## Centromere protein C (CENPC), Homo sapiens (entries 1 to 217 of 435)

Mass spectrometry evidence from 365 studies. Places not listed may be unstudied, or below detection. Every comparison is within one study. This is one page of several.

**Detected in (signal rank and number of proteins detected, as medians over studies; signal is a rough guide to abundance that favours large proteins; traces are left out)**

- D283 Med cells: no. 1500 of 9600 (1 study)
- hCMEC/D3 cells: no. 1000 of 3200 (1 study)
- T-ALL cells: no. 1600 of 7500 (1 study)
- NALM-6 cells: no. 1800 of 8100 (1 study)
- lymphoma cell lines: no. 2100 of 9100 (1 study)
- CD34+ hematopoietic stem/progenitor cells: no. 1800 of 7000 (1 study)
- KBM-7 cells: no. 1900 of 7500 (1 study)
- THP-1 macrophages (Homo sapiens with Vaccinia virus): no. 1900 of 7200 (1 study)
- NCI-H929 cells: no. 2200 of 8500 (1 study)
- CD8+ CAR-T cells: no. 1900 of 6400 (1 study)
- iPSC-derived cardiomyocytes: no. 2300 of 8600 (2 studies, 1300 to 3300)
- prostate tumor orthograft (Homo sapiens with Mus musculus): no. 1400 of 3100 (1 study)
- HFFF-TERT fibroblasts (Homo sapiens with human cytomegalovirus): no. 1900 of 5800 (1 study)
- RC-K8 cells: no. 2300 of 7800 (1 study)
- skin tumor: no. 2100 of 6500 (1 study)
- CD4+ T cells: no. 2300 of 7700 (2 studies, 1600 to 3100)
- testis: no. 2000 of 5700 (1 study)
- MOLT-4 cells: no. 2100 of 6100 (1 study)
- Merkel cell carcinoma xenograft tumor (Homo sapiens with Mus musculus): no. 2800 of 11000 (1 study)
- colorectal adenoma: no. 2000 of 5200 (2 studies, 500 to 3500)
- Flp-In T-REx 293 cells: no. 2600 of 8300 (1 study)
- MEG-01 cells: no. 2400 of 7400 (1 study)
- ARPE-19 cells: no. 2600 of 8300 (1 study)
- bone marrow plasma cells: no. 2200 of 5900 (1 study)
- AML blasts: no. 2200 of 5800 (2 studies, 1500 to 2900)
- medulloblastoma: no. 2600 of 8200 (1 study)
- medulloblastoma tumor: no. 2700 of 8300 (1 study)
- KCNR cells: no. 2800 of 8700 (1 study)
- BeWo b30 cells: no. 1800 of 3300 (1 study)
- TIG-3 cells: no. 2500 of 6700 (1 study)
- SEM cells: no. 2800 of 8100 (1 study)
- soleus muscle: no. 2400 of 5800 (1 study)
- JJN-3 cells: no. 2900 of 8400 (1 study)
- peripheral blood mononuclear cells: no. 2500 of 6100 (4 studies, 1400 to 4700)
- MM.1S cells: no. 2600 of 6400 (4 studies, 1200 to 3400)
- PANC-1 cells: no. 2900 of 8200 (2 studies, 2400 to 3500)
- naive T cells: no. 2400 of 5400 (1 study)
- EOL-1 cells: no. 2500 of 5900 (1 study)
- NCI-H660 cells: no. 3200 of 9500 (1 study)
- MelJuSo cells: no. 2700 of 6700 (1 study)
- H460 cells: no. 2700 of 6500 (1 study)
- LM2 cells: no. 2900 of 7400 (1 study)
- kidney organoids: no. 2300 of 4200 (1 study)
- MAST109 cells: no. 3300 of 8700 (1 study)
- AML cells: no. 2600 of 5400 (2 studies, 2600 to 2700)
- HT-1080 cells: no. 3300 of 8500 (2 studies, 3000 to 3600)
- thymus: no. 2000 of 3100 (1 study)
- T cells: no. 2700 of 5400 (1 study)
- THP-1 cells: no. 2800 of 6100 (10 studies, middle half 1900 to 3300)
- OCI-AML3 cells: no. 2400 of 4500 (2 studies, 1800 to 3100)
- mobilized peripheral blood CD34+ cells: no. 3400 of 8300 (1 study)
- peripheral blood leukemia cells: no. 2800 of 5600 (3 studies, 2400 to 3000)
- SET-2 cells: no. 2900 of 5900 (1 study)
- KG-1a cells: no. 2900 of 6000 (1 study)
- OCI-Ly1 cells: no. 3400 of 7900 (1 study)
- LPS141 cells: no. 3100 of 6600 (1 study)
- prostate cancer cells: no. 3700 of 9600 (1 study)
- U2OS cells: no. 3300 of 7500 (6 studies, 2700 to 4300)
- K562 cells: no. 3200 of 7000 (15 studies, middle half 2400 to 3500)
- leukemic stem/progenitor cells: no. 3400 of 7800 (1 study)
- peripheral blood AML blasts: no. 2900 of 5500 (1 study)
- trophectoderm-like cells: no. 3600 of 8600 (1 study)
- HMC3 cells: no. 3500 of 8100 (2 studies, 3300 to 3700)
- pancreatic cancer cells: no. 3000 of 5900 (2 studies, 1800 to 4100)
- ME-1 cells: no. 3000 of 5800 (1 study)
- OCI-AML2 cells: no. 2800 of 5200 (2 studies, 2100 to 3500)
- osteoblasts: no. 3300 of 7100 (1 study)
- memory T cells: no. 2900 of 5500 (1 study)
- CD4+ CAR-T cells: no. 2800 of 5100 (1 study)
- U937 cells: no. 2900 of 5400 (4 studies, 2200 to 3900)
- induced neurons: no. 3600 of 8100 (2 studies, 2000 to 5200)
- VCaP cells: no. 3100 of 6300 (2 studies, 3000 to 3300)
- TEX cells: no. 3300 of 6800 (1 study)
- SH-SY5Y cells: no. 3700 of 8400 (9 studies, middle half 3600 to 3800)
- Kasumi-1 cells: no. 2900 of 5000 (2 studies, 2600 to 3100)
- embryonic stem cells: no. 3600 of 8000 (4 studies, 2300 to 4700)
- iPSC-derived cardioids: no. 2700 of 4600 (1 study)
- HEL92.1.7 cells: no. 3100 of 5800 (1 study)
- KYSE-270 cells: no. 3700 of 8300 (1 study)
- SK-BR-3 cells: no. 3100 of 5700 (2 studies, 2500 to 3600)
- JeKo-1 cells: no. 3000 of 5500 (1 study)
- SU.86.86 cells: no. 3600 of 7900 (1 study)
- HEK293T cells: no. 3500 of 7400 (13 studies, middle half 2800 to 4500)
- giant cell tumor of bone cells: no. 3500 of 7000 (1 study)
- iPSC-derived microglia: no. 3300 of 6500 (1 study)
- TT cells: no. 3700 of 8100 (1 study)
- HMy2.C1R cells: no. 3700 of 7700 (1 study)
- BT-474 cells: no. 3700 of 7700 (2 studies, 3300 to 4000)
- UT-7 cells: no. 3200 of 5900 (1 study)
- PEO1 cells: no. 3300 of 6300 (1 study)
- ML-2 cells: no. 3200 of 5800 (1 study)
- NCI-H1568 cells: no. 3600 of 7200 (1 study)
- MOLM-13 cells: no. 3700 of 7600 (2 studies, 3400 to 4000)
- intermediate monocytes: no. 2700 of 4100 (1 study)
- nasal mucosa: no. 2700 of 4000 (1 study)
- HT-29 cells: no. 4100 of 9400 (2 studies)
- OCI-AML5 cells: no. 3300 of 5900 (1 study)
- A549 cells: no. 3800 of 8100 (6 studies, 3100 to 6100)
- bone marrow mesenchymal stem cells: no. 3600 of 7100 (1 study)
- MV4-11 cells: no. 3400 of 6300 (4 studies, 2500 to 3900)
- acute myeloid leukemia cells: no. 2800 of 4300 (1 study)
- N/TERT-1 keratinocytes: no. 3500 of 6900 (1 study)
- neural progenitor cells: no. 3700 of 7300 (3 studies, 3100 to 3700)
- osteosarcoma cells: no. 3600 of 7100 (1 study)
- breast tumor: no. 2900 of 4600 (1 study)
- RS4;11 cells: no. 3300 of 5800 (1 study)
- NB4 cells: no. 3300 of 6000 (1 study)
- iPSC-derived cardiac cells: no. 3600 of 6800 (1 study)
- LS180 cells: no. 4500 of 11000 (1 study)
- MDA-MB-231-LM2 cells: no. 3200 of 5600 (1 study)
- PL-21 cells: no. 3300 of 5700 (1 study)
- HAP1 cells: no. 3700 of 7200 (5 studies, 2300 to 4900)
- HepG2 cells: no. 3800 of 7800 (11 studies, middle half 3600 to 4300)
- cervical squamous cell carcinoma cells: no. 3500 of 6300 (1 study)
- skin-derived mast cells: no. 2800 of 4100 (1 study)
- SiHa cells (Homo sapiens with Human papillomavirus type 16): no. 2700 of 3900 (1 study)
- BT-20 cells: no. 3900 of 8100 (1 study)
- SK-MEL-28 cells: no. 4600 of 11000 (1 study)
- HCT116 cells: no. 3800 of 7600 (10 studies, middle half 3600 to 4600)
- PLB-985 cells: no. 3400 of 5900 (1 study)
- NCI-H2030 cells: no. 3500 of 6200 (1 study)
- MCF7 cells: no. 3800 of 7200 (11 studies, middle half 2300 to 4400)
- Mono-Mac-6 cells: no. 3500 of 6000 (1 study)
- MM6 cells: no. 3400 of 5900 (1 study)
- cerebral organoids: no. 3500 of 6100 (3 studies, 2000 to 4200)
- blood neutrophils: no. 3100 of 4500 (3 studies, 3000 to 3200)
- COR-L24 cells: no. 4200 of 8500 (1 study)
- LGG275 astrocytoma cells: no. 3300 of 5300 (1 study)
- SW480 cells: no. 4100 of 7900 (5 studies, 2800 to 5400)
- hESC-derived organoids: no. 3900 of 7200 (1 study)
- luminal progenitor cells: no. 3500 of 5800 (1 study)
- LS1034 cells: no. 4100 of 7900 (1 study)
- SKM-1 cells: no. 3600 of 6000 (1 study)
- vertebra bone marrow: no. 3400 of 5400 (1 study)
- embryoid bodies: no. 4500 of 9500 (1 study)
- MEL202 R625G-DEG cells: no. 4100 of 7900 (1 study)
- breast: no. 3600 of 5900 (1 study)
- NB1 cells: no. 4300 of 8300 (2 studies, 4000 to 4500)
- AMO-1 cells: no. 3400 of 5300 (1 study)
- Mast97 cells: no. 4400 of 8700 (1 study)
- RKO cells: no. 3400 of 5200 (1 study)
- iPSC-derived neural cells: no. 4300 of 8300 (1 study)
- CD4+CCR6+ T cells: no. 3300 of 5000 (1 study)
- LS174T cells: no. 3700 of 6000 (1 study)
- SNU-C5 cells (Homo sapiens with Escherichia coli): no. 4500 of 9100 (1 study)
- PSN1 cells: no. 4500 of 8900 (1 study)
- iPSC-derived neurons: no. 4100 of 7500 (2 studies, 3400 to 4800)
- MCF10A cells: no. 3900 of 6800 (4 studies, 3700 to 4700)
- foreskin fibroblasts: no. 4500 of 9000 (1 study)
- H441 cells: no. 4200 of 7700 (2 studies, 3700 to 4700)
- THP-1 macrophages: no. 3600 of 5600 (3 studies, 2100 to 3800)
- HEK293 cells: no. 4200 of 7800 (12 studies, middle half 3800 to 4600)
- MDA-MB-231 cells: no. 4000 of 7100 (8 studies, middle half 3200 to 4200)
- Jurkat cells: no. 3900 of 6500 (7 studies, 2800 to 4800)
- fibroblasts: no. 4100 of 7200 (2 studies, 3400 to 4700)
- Ramos cells: no. 3900 of 6600 (1 study)
- A375 cells: no. 4300 of 8000 (3 studies, 840 to 5000)
- SNU-C5 cells: no. 4300 of 8000 (1 study)
- SK-N-BE(2) cells: no. 3600 of 5600 (1 study)
- OV231 cells: no. 4100 of 7200 (1 study)
- proximal tubular epithelial cells: no. 3900 of 6400 (1 study)
- HL-60 cells: no. 3700 of 5700 (3 studies, 2800 to 3800)
- fibroblasts (Homo sapiens with human cytomegalovirus): no. 4000 of 6600 (1 study)
- VL-17A cells: no. 3800 of 6100 (1 study)
- SIG-M5 cells: no. 3800 of 5800 (1 study)
- LP-1 cells: no. 4400 of 8100 (1 study)
- gastric cancer cell lines: no. 4300 of 7500 (1 study)
- SUM159PT cells: no. 3900 of 6400 (2 studies, 3500 to 4400)
- iPSC-derived neuronal cells: no. 4300 of 7600 (1 study)
- SK-MEL-2 cells: no. 4000 of 6600 (1 study)
- K029A cells: no. 3900 of 6300 (1 study)
- blastocyst: no. 3800 of 5800 (1 study)
- BT-549 cells: no. 4200 of 7200 (2 studies, 3800 to 4600)
- cultured cancer cells: no. 4500 of 8300 (1 study)
- 22Rv1 cells: no. 4100 of 6600 (2 studies, 3900 to 4200)
- OPM-2 cells: no. 4500 of 8100 (1 study)
- Ishikawa cells: no. 4200 of 6800 (1 study)
- ovarian tumor: no. 4400 of 7300 (1 study)
- fibroblasts (Homo sapiens with Human betaherpesvirus 5): no. 4200 of 6900 (1 study)
- A549-ACE2 cells (Homo sapiens with Severe acute respiratory syndrome coronavirus 2): no. 4100 of 6300 (1 study)
- A549-ACE2 cells: no. 4100 of 6300 (1 study)
- lung tumor: no. 4200 of 6800 (2 studies, 3900 to 4600)
- A549 cells (Homo sapiens with Influenza A virus): no. 4800 of 8800 (2 studies, 3800 to 5900)
- urothelial cells: no. 4400 of 7500 (1 study)
- urothelial cells (Homo sapiens with BK polyomavirus): no. 4500 of 7500 (1 study)
- pericytes (Homo sapiens with Severe acute respiratory syndrome coronavirus 2): no. 4100 of 6500 (1 study)
- double-positive cells: no. 3900 of 5800 (1 study)
- PC-3 cells: no. 4500 of 7600 (3 studies, 3900 to 5000)
- 1321N1 cells: no. 5400 of 11000 (1 study)
- mesenchymal stem cells: no. 4300 of 6900 (2 studies, 4200 to 4400)
- mesangial cells: no. 4300 of 6800 (1 study)
- MD55A3 cells: no. 4600 of 7700 (1 study)
- LNCaP cells: no. 4900 of 8800 (1 study)
- iPSC-derived midbrain progenitor cells: no. 4300 of 6700 (1 study)
- pericytes (Homo sapiens with Human immunodeficiency virus 1 with Severe acute respiratory syndrome coronavirus 2): no. 4300 of 6500 (1 study)
- U-87 MG cells: no. 4700 of 7900 (2 studies, 4400 to 5000)
- 1BR3-hTERT cells: no. 4500 of 7400 (1 study)
- pericytes: no. 4300 of 6500 (1 study)
- HUVEC-CS cells: no. 4100 of 5900 (1 study)
- exocrine pancreas: no. 4400 of 6700 (1 study)
- KG-1 cells: no. 4100 of 6000 (1 study)
- BE(2)-C cells: no. 4600 of 7400 (1 study)
- induced pluripotent stem cells: no. 4800 of 8000 (6 studies, 4100 to 5200)
- head and neck squamous cell carcinoma tumor: no. 5100 of 9200 (1 study)
- MIA PaCa-2 cells: no. 4500 of 7000 (3 studies, 3200 to 4900)
- LNCaP AI cells: no. 4400 of 6700 (1 study)
- colon goblet cells: no. 4500 of 6800 (1 study)
- colorectal tumor: no. 5400 of 10000 (1 study)
- MDA-MB-468 cells: no. 4500 of 6700 (3 studies, 3500 to 4500)
- HUVEC: no. 5100 of 8900 (2 studies, 4700 to 5600)
- Hep3B2.1-7 cells: no. 4400 of 6600 (1 study)
- Huh7 cells (Homo sapiens with MERS coronavirus): no. 4600 of 6900 (1 study)
- DLD-1 cells: no. 5300 of 9300 (2 studies, 5000 to 5700)
- OVCAR-3 cells: no. 5200 of 8700 (2 studies, 5100 to 5200)
- renal proximal tubular epithelial cells (Homo sapiens with BK polyomavirus): no. 4800 of 7500 (1 study)
- pancreas: no. 4400 of 6400 (1 study)
- KM12 cells: no. 4600 of 6700 (1 study)